Title: At3g59110 Protein kinase superfamily protein in Arabidopsis thaliana

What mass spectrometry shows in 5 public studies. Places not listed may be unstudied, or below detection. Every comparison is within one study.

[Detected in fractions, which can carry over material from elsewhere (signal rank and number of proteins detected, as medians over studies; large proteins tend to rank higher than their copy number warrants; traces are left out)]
cultured cells, clathrin-coated vesicles: rank 600 of 3400 (1 study)

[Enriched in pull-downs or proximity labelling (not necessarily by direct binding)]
streptavidin pull-downs from 5-day-old Arabidopsis thaliana whole seedlings; TurboID-YFP-LTI6b pull-down vs no-bait background control, in Col-0: quantified only in Col-0 LTI6b bait (n=3)
streptavidin pull-downs from biotin-treated rhm1-1 mutant seedlings expressing TurboID-YFP-LTI6b vs streptavidin pull-downs from biotin-treated rhm1-1 mutant seedlings without TurboID construct; TurboID-YFP-LTI6b pull-down vs untagged rhm1-1 background: quantified only in LTI6b in rhm1-1 (n=3)
streptavidin pull-downs from 7-day-old Arabidopsis thaliana seedlings expressing TurboID-Venus-ROP6 vs streptavidin pull-downs from 7-day-old Arabidopsis thaliana seedlings expressing TurboID-YFP; TurboID-ROP6 pull-down vs TurboID-YFP alone, both mock-treated: quantified only in ROP6 mock (n=3)

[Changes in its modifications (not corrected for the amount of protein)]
K206 ubiquitination (K-ε-GG) (AT3G59110): 10-day-old Arabidopsis thaliana seedlings; dexamethasone (10 µM, 6 h, VND7 induction) vs mock, in VND7-VP16-GR line: 1.6× higher (n=4)
K229 ubiquitination (K-ε-GG) (AT3G59110): 10-day-old Arabidopsis thaliana seedlings; dexamethasone (10 µM, 6 h, VND7 induction) vs mock, in VND7-VP16-GR line: 3.4× higher (n=4)
K96 ubiquitination (K-ε-GG) (AT3G59110): 10-day-old Arabidopsis thaliana seedlings; dexamethasone (10 µM, 6 h, VND7 induction) vs mock, in VND7-VP16-GR line: 2.6× higher (n=4)
S114 and/or S115 and/or S119 phosphorylation (AT3G59110): Arabidopsis thaliana suspension cell cultures; phosphate vs phosphate-starved: 5.2× lower (n=4)